PE 20:4

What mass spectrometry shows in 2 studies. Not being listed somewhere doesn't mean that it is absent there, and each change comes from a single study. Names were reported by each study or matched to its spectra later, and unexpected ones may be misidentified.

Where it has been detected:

- blood plasma (Homo sapiens) | 1 study
- kidney (Mus musculus) | 1 study

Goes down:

- human blood plasma; pancreatic cancer vs healthy: 2.6-fold (n=104)